## Bordetella pertussis TetR-family transcriptional regulator (BP3710) [Q7VT46]

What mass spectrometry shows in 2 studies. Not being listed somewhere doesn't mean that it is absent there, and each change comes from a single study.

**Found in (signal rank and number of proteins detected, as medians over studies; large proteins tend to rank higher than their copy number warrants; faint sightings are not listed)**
cultured cells  no. 1500 of 2300 (1 study)

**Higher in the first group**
Bordetella pertussis Tohama I cultured in Steiner-Scholte medium | hfq deletion vs wild type, both in iron-depleted medium | 1.7-fold (n=4)
Bordetella pertussis Tohama I cultured in Steiner-Scholte medium | iron-depleted vs iron-replete medium, wild type | 2.3-fold (n=4)
Bordetella pertussis Tohama I cultured in Steiner-Scholte medium | iron-depleted vs iron-replete medium, hfq mutant | 1.9-fold (n=4)
Bordetella pertussis Tohama I cells grown in Stainer-Scholte medium | 50 mM MgSO4 modulating conditions vs non-modulating conditions, in wild type | 1.6-fold (n=5)